# Serum polar metabolites in male mouse offspring of mothers fed high-fat diet through gestation and lactation, offspring on control diet

Mothers were fed a high-fat diet during gestation and lactation to model maternal obesity, and were compared with mothers on control diet throughout. Their male C57BL/6J offspring all ate control diet after weaning, and serum was collected at 11–12 weeks. In this model the offspring of obese mothers develop fatty liver, linked to programming of their liver macrophages.

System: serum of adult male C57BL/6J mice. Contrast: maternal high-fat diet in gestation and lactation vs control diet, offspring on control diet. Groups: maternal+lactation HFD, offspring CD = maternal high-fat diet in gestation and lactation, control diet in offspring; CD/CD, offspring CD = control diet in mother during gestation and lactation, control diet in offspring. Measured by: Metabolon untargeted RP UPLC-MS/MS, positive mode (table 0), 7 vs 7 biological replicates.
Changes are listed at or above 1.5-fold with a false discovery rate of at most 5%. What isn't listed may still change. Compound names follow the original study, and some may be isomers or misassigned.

Of 232 compounds compared, none was higher and 1 lower in “maternal+lactation HFD, offspring CD” than in “CD/CD, offspring CD”.

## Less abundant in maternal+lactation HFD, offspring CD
* Dimethyl sulfone — 2.6-fold, 7/7 agree

Dimethyl sulfone is lower in offspring of high-fat-fed mothers. Dimethyl sulfone comes largely from the diet and from gut bacterial sulfur metabolism, so an altered offspring microbiota is one possible source.